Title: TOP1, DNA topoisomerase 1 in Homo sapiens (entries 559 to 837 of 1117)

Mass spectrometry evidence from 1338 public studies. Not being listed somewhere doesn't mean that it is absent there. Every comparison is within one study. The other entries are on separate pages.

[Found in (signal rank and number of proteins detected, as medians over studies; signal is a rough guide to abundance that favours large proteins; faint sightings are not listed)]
- vertebra bone marrow  #1300 of 5400 (1 study)
- JSQ-3 cells  #990 of 3300 (1 study)
- melanoma  #1500 of 7300 (3 studies, 1300 to 1900)
- Flp-In 293 cells  #1500 of 7700 (1 study)
- pancreatic tumor  #1500 of 7600 (3 studies, 940 to 1700)
- jejunal enterocytes  #1400 of 6200 (1 study)
- monocytes  #950 of 2900 (4 studies, 700 to 1500)
- HK-2 cells  #1200 of 4600 (2 studies, 1000 to 1400)
- intestinal epithelial cell monolayers  #1300 of 5500 (1 study)
- oral squamous cell carcinoma  #1200 of 4600 (1 study)
- aortic endothelial cells  #1400 of 6100 (2 studies, 940 to 1800)
- blastocyst  #1400 of 5800 (1 study)
- LX-2 cells  #1500 of 7300 (2 studies, 1300 to 1800)
- ascending colon  #850 of 2300 (1 study)
- colorectal tumor  #1100 of 4000 (5 studies, 700 to 2000)
- dermal lymphatic endothelial cells  #1200 of 4600 (1 study)
- NLF cells  #1100 of 3600 (1 study)
- olfactory mucosa  #1000 of 3300 (1 study)
- Caki-1 cells  #960 of 2800 (2 studies, 890 to 1000)
- spleen  #1000 of 3200 (1 study)
- HPAC cells  #1200 of 4300 (2 studies, 1100 to 1300)
- CaOV3 cells  #1300 of 5000 (1 study)
- striatum  #540 of 840 (1 study)
- white matter  #1500 of 6900 (1 study)
- ileum  #1100 of 3500 (1 study)
- kidney tubulointerstitium  #1600 of 6800 (1 study)
- ovary  #1100 of 3600 (2 studies, 1000 to 1200)
- iPSC-derived macrophages  #1300 of 4500 (4 studies, 590 to 2000)
- dental pulp stem cells  #1200 of 4400 (1 study)
- lung adenocarcinoma cells  #1600 of 7100 (2 studies, 60 to 3100)
- H226 cells  #1100 of 3100 (1 study)
- HCT-15 cells  #1500 of 5900 (2 studies, 410 to 2500)
- breast  #1500 of 5900 (3 studies, 420 to 2000)
- Huh7 cells (Homo sapiens with Dengue virus)  #820 of 1800 (1 study)
- coronary artery endothelial cells  #1200 of 3900 (4 studies, 1100 to 1400)
- transplanted colon organoids  #1300 of 4700 (1 study)
- imBMEP-A cells  #1200 of 3500 (1 study)
- HFF-1 cells  #1300 of 4700 (4 studies, 740 to 1600)
- metastatic tumor  #890 of 2100 (1 study)
- SCaBER cells  #1400 of 5400 (1 study)
- jejunal enteroids  #1600 of 6700 (1 study)
- keratinocytes  #1200 of 4000 (4 studies, 960 to 2200)
- pheochromocytoma cells  #1200 of 3600 (1 study)
- monocyte-derived macrophages  #1400 of 5000 (8 studies, middle half 1300 to 1800)
- stem cell-derived islets  #1400 of 4700 (1 study)
- heart  #1300 of 4200 (3 studies, 680 to 2700)
- alveolar type 2 epithelial cells  #1000 of 2600 (1 study)
- CFPAC-1 cells  #960 of 2300 (1 study)
- gingival fibroblasts (Homo sapiens with Human alphaherpesvirus 1)  #1400 of 5200 (1 study)
- Huh7 cells (Homo sapiens with Zika virus)  #850 of 1800 (1 study)
- hTERT-BJ-5ta fibroblasts  #970 of 2300 (1 study)
- mature monocyte-derived dendritic cells  #1200 of 3800 (1 study)
- germinal vesicle oocytes  #1600 of 6000 (1 study)
- neural stem cell spheroids  #1100 of 2600 (1 study)
- stem cell-derived cardiomyocyte aggregates  #1300 of 4000 (1 study)
- colon mucosa  #1300 of 3700 (4 studies, 1000 to 1600)
- lung microvascular endothelial cells  #1400 of 4600 (1 study)
- skull  #1300 of 4200 (2 studies, 1300 to 1400)
- placenta  #1000 of 2500 (1 study)
- thyroid gland  #1300 of 4100 (2 studies, 1200 to 1500)
- skin fibroblasts  #1400 of 4400 (7 studies, 560 to 1900)
- cytotrophoblast progenitor cells  #1100 of 2900 (1 study)
- bile duct  #1400 of 4600 (1 study)
- dentate gyrus  #1500 of 4900 (1 study)
- endometrium  #1300 of 4000 (1 study)
- epithelial cells  #1100 of 2900 (1 study)
- microglia  #1800 of 7200 (1 study)
- DKFZ-BT66 cells  #1600 of 5700 (1 study)
- glioblastoma tumor  #1200 of 3100 (1 study)
- primary hepatocytes  #1600 of 5400 (2 studies, 1400 to 1800)
- organotypic epidermis  #1800 of 6700 (1 study)
- dermal fibroblasts  #1600 of 5700 (9 studies, middle half 820 to 2000)
- MDA-MB-436 cells  #880 of 1600 (1 study)
- head and neck squamous cell carcinoma tumor  #2100 of 9200 (1 study)
- macrophages  #1400 of 3900 (1 study)
- stratum corneum  #1300 of 3500 (1 study)
- prostate tumor xenograft  #850 of 1500 (1 study)
- thoracic aorta  #1800 of 6800 (1 study)
- cerebellum  #1400 of 3800 (3 studies, 880 to 1400)
- A431/CCKBR cells  #1300 of 3500 (1 study)
- KGN cells  #1400 of 4100 (3 studies, 800 to 2000)
- ReN-derived astrocytes  #1100 of 2300 (1 study)
- 3D intestinal model  #730 of 1100 (1 study)
- monocytes (Homo sapiens with Zika virus)  #1200 of 2800 (1 study)
- colon  #1500 of 4400 (5 studies, 890 to 1900)
- monocyte-derived mature dendritic cells  #1400 of 3900 (1 study)
- epithelium overlying fibroblastic foci  #1100 of 2500 (1 study)
- pancreatic islets  #1500 of 4700 (3 studies, 730 to 1700)
- SW48 cells  #1300 of 3400 (1 study)
- SCC61 cells  #1300 of 3300 (1 study)
- internal thoracic artery endothelial cells  #1200 of 3000 (1 study)
- epidermis of skin equivalent  #1400 of 3700 (1 study)
- skull bone marrow  #1500 of 4300 (1 study)
- OMM2.5 cells  #1300 of 3400 (1 study)
- gingival epithelial cells  #780 of 1100 (1 study)
- mature monocyte-derived dendritic cells (Homo sapiens with human herpesvirus 2)  #1400 of 3800 (1 study)
- soleus muscle  #1800 of 5800 (1 study)
- exocrine pancreas  #1800 of 5800 (2 studies)
- Purkinje cells  #1400 of 3400 (1 study)
- CD8+ T cells  #1200 of 2600 (3 studies, 780 to 1500)
- colorectal adenoma  #1700 of 5200 (2 studies, 1500 to 1900)
- PL45 cells  #1200 of 2500 (1 study)
- teratoma  #1400 of 3400 (1 study)
- jejunal mucosa  #1900 of 6400 (1 study)
- HFF cells infected with parasites (Toxoplasma gondii with Homo sapiens)  #1500 of 4000 (1 study)
- nasal epithelium ALI culture (Homo sapiens with Severe acute respiratory syndrome coronavirus 2)  #1600 of 4300 (1 study)
- SUIT-2 cells  #1200 of 2500 (1 study)
- glioblastoma primary cells  #1400 of 3200 (1 study)
- RT-112 cells  #1200 of 2600 (1 study)
- distal colon  #980 of 1600 (1 study)
- DKFZ-BT40 cells  #1900 of 5600 (1 study)
- nasal epithelium ALI culture  #1600 of 4300 (1 study)
- monocyte-derived mature dendritic cells (Homo sapiens with Human alphaherpesvirus 2)  #1600 of 3900 (1 study)
- epidermis  #1200 of 2200 (2 studies)
- proximal colon  #1000 of 1600 (1 study)
- mature monocyte-derived dendritic cells (Homo sapiens with human herpesvirus 1)  #1600 of 3800 (1 study)
- myotubes  #1800 of 4800 (1 study)
- air-liquid interface bronchial epithelial cultures (Homo sapiens with Rhinovirus C)  #1100 of 1900 (1 study)
- articular chondrocytes  #2200 of 7200 (1 study)
- myoblasts  #1500 of 3400 (1 study)
- adipose-derived stem cells  #1400 of 3100 (1 study)
- cardiac microtissue  #1500 of 3300 (1 study)
- monocyte-derived mature dendritic cells (Homo sapiens with Human alphaherpesvirus 1)  #1600 of 3900 (1 study)
- differentiated neurons  #1500 of 3200 (1 study)
- synovial fibroblasts  #1700 of 4100 (2 studies, 1300 to 2100)
- skin  #1700 of 4200 (6 studies, 1000 to 2400)
- pancreatic stroma  #2000 of 5300 (1 study)
- Huh-7 Lunet cells  #1400 of 2700 (1 study)
- lung  #1600 of 3400 (7 studies, 390 to 2300)
- skin organoid epidermis  #2300 of 7100 (1 study)
- Huh7 cells (Homo sapiens with Poliovirus)  #1200 of 1800 (1 study)
- myoblasts (Homo sapiens with Zika virus)  #1600 of 3300 (1 study)
- HFF-1 cells (Homo sapiens with Monkeypox virus)  #1500 of 3000 (1 study)
- frontal lobe  #1500 of 3000 (1 study)
- thyroid  #1200 of 1900 (1 study)
- BEAS-2B cells  #1400 of 2500 (3 studies, 380 to 1400)
- urinary bladder  #1900 of 4600 (1 study)
- H9 embryonic stem cells  #1900 of 4600 (1 study)
- hippocampal graft (Homo sapiens with Mus musculus)  #2500 of 7600 (1 study)
- liver spheroids  #2200 of 5900 (1 study)
- hepatocytes  #1800 of 3800 (6 studies, 1200 to 2700)
- amniotic fluid cells  #1500 of 2700 (1 study)
- adrenal gland  #2300 of 6300 (3 studies, 2000 to 3400)
- kidney  #1900 of 4200 (4 studies, 980 to 3000)
- VM-Cub-1 cells  #1400 of 2400 (1 study)
- induced hepatocytes  #2300 of 5900 (1 study)
- bone marrow stromal stem cells  #1800 of 3700 (1 study)
- honeycomb cyst airway  #1800 of 3500 (1 study)
- kidney tubules  #2200 of 5000 (1 study)
- MUTZ-3 cells  #2000 of 4200 (1 study)
- cardiac fibroblasts  #1500 of 2400 (1 study)
- gingival crevicular fluid (Homo sapiens with microbial community)  #1500 of 2500 (1 study)
- skeletal muscle  #2200 of 4900 (2 studies, 1500 to 3000)
- H1792 cells  #1700 of 2900 (1 study)
- bone marrow mesenchymal stromal cells  #2300 of 4800 (2 studies, 2000 to 2500)
- SU-DIPGXIII cells  #1700 of 2600 (1 study)
- exocrine pancreas parenchyma  #1600 of 2500 (1 study)
- small airway  #1700 of 2600 (1 study)
- cultured adipocytes  #2600 of 6000 (1 study)
- thrombus  #1600 of 2300 (1 study)
- brain  #2600 of 5700 (2 studies, 2100 to 3100)
- pancreatic cancer cell lines  #2000 of 3500 (1 study)
- liver  #2400 of 4800 (15 studies, middle half 1200 to 2700)
- olfactory bulb  #2000 of 3300 (1 study)
- cerebral cortex  #2600 of 5500 (4 studies, 580 to 3100)
- high-grade glioma  #2000 of 3500 (2 studies, 1300 to 2800)
- LN-229 cells  #1900 of 2900 (1 study)
- sonicate fluid  #1900 of 2700 (1 study)
- skeletal muscle myotubes  #2100 of 3300 (1 study)
- mesangial cells  #3000 of 6800 (1 study)
- rectal cancer  #2300 of 4000 (1 study)
- anterior lens capsule  #2800 of 5500 (1 study)
- hematopoietic stem cells  #2200 of 3500 (1 study)
- middle temporal gyrus  #2200 of 3200 (1 study)
- hepatocyte spheroids  #2300 of 3400 (2 studies, 2100 to 2400)
- sensorimotor cortex  #2200 of 3200 (1 study)
- Tig120 fibroblasts  #2300 of 3500 (1 study)
- interventricular septum  #2900 of 5400 (1 study)
- carotid atherosclerotic plaque  #2700 of 4400 (1 study)
- HCC1937 cells  #2600 of 4100 (1 study)
- differentiated neural progenitor cells  #3100 of 5900 (1 study)
- coronary artery smooth muscle cells  #2500 of 3600 (2 studies, 2300 to 2600)
- brainstem  #2700 of 4000 (1 study)
- left ventricle  #3600 of 6700 (2 studies, 2800 to 4500)
- heart left ventricle  #3800 of 6800 (2 studies, 3800 to 3900)
- temporal cortex  #3600 of 5300 (1 study)
- myocardium  #4000 of 6000 (1 study)

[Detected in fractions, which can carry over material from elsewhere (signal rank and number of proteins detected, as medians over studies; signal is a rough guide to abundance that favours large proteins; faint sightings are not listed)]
- Huh7 cells, nucleus  #12 of 4200 (1 study)
- KU812 cells, RNA-binding proteome  #14 of 1400 (1 study)
- HAP1 cells, nucleus  #25 of 2400 (1 study)
- HEK293 cells, nucleus  #20 of 1200 (1 study)
- K562 cells, lysosomes  #36 of 3700 (1 study)
- REH cells, nucleus  #22 of 1400 (1 study)
- HCT116 cells, nucleoli  #20 of 970 (1 study)
- BEAS-2B cells, nucleus  #41 of 3600 (1 study)
- RPE1 cells, chromatin  #50 of 4600 (1 study)
- RPE1 cells, DNA-protein cross-links  #40 of 2200 (1 study)
- SupT1 cells, virions (Homo sapiens with Human immunodeficiency virus 1)  #19 of 370 (1 study)
- SH-SY5Y cells, cell surface  #48 of 2300 (1 study)
- metastatic melanoma tissue, extracellular vesicles  #78 of 6000 (1 study)
- H1299 cells, nuclear inclusions  #60 of 3300 (1 study)
- Jurkat cells, nucleus  #47 of 1900 (1 study)
- HEK293 cells, chromatin  #78 of 4500 (1 study)
- fibroblasts, nucleus (Homo sapiens with Murine respirovirus)  #120 of 6600 (1 study)
- HCT116 cells, nucleus  #90 of 3100 (4 studies, 23 to 230)
- fibroblasts, nucleus  #130 of 6600 (1 study)
- Jurkat cells, extracellular vesicles  #67 of 1600 (1 study)
- SU-DHL-5 cells, chromatin  #100 of 3400 (1 study)
- KBM-7 cells, chromatin  #110 of 3200 (1 study)
- U2OS cells, chromatin  #110 of 3600 (2 studies, 63 to 160)
- HEK293T cells, microsomes  #180 of 6400 (1 study)
- K562 cells, lysosomal insoluble fraction  #150 of 3600 (1 study)
- RL95-2 cells, extracellular vesicles  #95 of 1400 (1 study)
- glioblastoma cells, mitochondria-associated membranes  #220 of 7500 (1 study)
- MIA PaCa-2 cells, membranes  #120 of 2300 (1 study)
- K562 cells, NP-40-soluble fraction  #200 of 5400 (1 study)
- HF-TERT fibroblasts, cell surface (Homo sapiens with human cytomegalovirus)  #110 of 1700 (1 study)
- NCI-H358 cells in decellularized lung scaffold, extracellular matrix extract (Homo sapiens with Rattus norvegicus)  #150 of 3000 (1 study)
- HEK293 cells, exported nanoparticle-condensate complexes  #140 of 2500 (1 study)
- HEK293 cells, Sarkosyl-soluble fraction  #160 of 3300 (1 study)
- HEK293 cells, nucleoplasm  #180 of 3700 (2 studies, 160 to 190)
- MDA-MB-231 cells, nucleus  #210 of 4600 (1 study)
- BV-173 cells, cell surface  #150 of 2500 (1 study)
- breast cancer bone metastatic cells, Dact1 condensates  #100 of 1100 (1 study)
- kidney organoids, cellular fraction  #200 of 4100 (1 study)
- MDA-MB-231 cells, mitochondria  #140 of 2100 (1 study)
- coronary artery endothelial cells, nucleus  #110 of 1200 (1 study)
- K562 cells, extracellular vesicles  #130 of 1700 (2 studies, 130 to 140)
- cerebral cortex, sarkosyl-insoluble fraction  #140 of 1800 (1 study)
- KM12L4a cells, culture medium  #180 of 2700 (1 study)
- LAPC-4 cells, extracellular vesicles  #260 of 5600 (1 study)
- LNCaP cells, extracellular vesicles  #220 of 3800 (1 study)
- virions (Zaire ebolavirus with Homo sapiens)  #210 of 3300 (1 study)
- HEK293F cells, nucleus  #260 of 5100 (1 study)
- foreskin fibroblasts, nucleus  #260 of 4500 (1 study)
- U2OS cells, nucleus  #220 of 3100 (1 study)
- SUP-B15 cells, cell surface  #200 of 2300 (1 study)
- HCT116 cells, mitochondria  #220 of 2700 (1 study)
- T47D cells, mitochondria  #200 of 2100 (1 study)
- MCF7 cells, membrane and organelle fraction  #190 of 1800 (1 study)
- Huh7 cells, polysomes (Homo sapiens with Poliovirus)  #140 of 990 (1 study)
- plasma cells, cell surface  #270 of 3500 (1 study)
- colorectal cancer cell lines, culture medium  #290 of 4100 (1 study)
- lung fibroblasts, extracellular matrix  #140 of 850 (1 study)
- HCT116 cells, membranes  #260 of 3100 (2 studies, 200 to 320)
- lung cancer cell lines, culture medium  #300 of 4100 (1 study)
- HL-60 cells, nucleus  #190 of 1600 (2 studies, 89 to 290)
- BxPC-3 cells, extracellular vesicles  #290 of 3600 (2 studies, 140 to 440)
- pancreatic cancer cell lines, culture medium  #310 of 4100 (1 study)
- Huh7 cells, polysomes (Homo sapiens with Zika virus)  #150 of 960 (1 study)
- HCT116 cells, cytoplasm  #280 of 3200 (1 study)
- Huh7 cells, polysomes  #160 of 990 (1 study)
- MCF7 cells, nucleus  #160 of 980 (1 study)
- kidney organoids, extracellular matrix  #300 of 3500 (1 study)
- HEK293T cells, extracellular vesicles  #240 of 2300 (4 studies, 100 to 300)
- MOLM-13 cells, mitochondria  #230 of 2100 (1 study)
- Huh7 cells, polysomes (Homo sapiens with Dengue virus)  #150 of 880 (1 study)
- PNT2 cells, membranes  #290 of 3000 (1 study)
- U2OS cells, SDS-insoluble fraction  #170 of 1000 (1 study)
- brain microvascular endothelial cells, extracellular vesicles  #270 of 2200 (2 studies, 130 to 400)
- NCI-H358 tumoroids, extracellular matrix extract  #290 of 2500 (1 study)
- primary NK cells, extracellular vesicles  #240 of 1700 (1 study)
- IMR-90 cells, insoluble fraction  #500 of 7300 (1 study)
- iPSC-derived cardiac fibroblast matrix, decellularized extracellular matrix  #460 of 5700 (1 study)
- BxPC-3 cells, extracellular vesicles (Homo sapiens with Rattus norvegicus)  #190 of 960 (1 study)
- BLaER1 cells, chromatin  #430 of 4800 (1 study)
- PC-3 cells, extracellular vesicles  #380 of 3600 (1 study)
- AGS cells, extracellular vesicles (Homo sapiens with Helicobacter pylori)  #260 of 1600 (1 study)
- NCCIT cells, membranes  #380 of 3400 (1 study)
- PLB-985 cells, extracellular vesicles  #260 of 1500 (1 study)
- myeloma plasma cells, cell surface  #300 of 2000 (1 study)
- KG-1a cells, SMA-resistant membranes  #340 of 2700 (1 study)
- ARH-77 cells, cell surface  #340 of 2500 (1 study)
- RPMI 8226 cells, cell surface  #360 of 2900 (2 studies, 340 to 390)
- engineered vascular tissue, ECM-enriched extract (guanidine)  #600 of 7800 (1 study)
- MDS-L cells, nucleus  #340 of 2400 (1 study)
- MCF10A cells, extracellular vesicles  #230 of 1000 (1 study)
- iPSC-derived cortical neurons, insoluble fraction  #420 of 3200 (1 study)
- pancreatic cancer cell lines, nucleus  #390 of 2800 (1 study)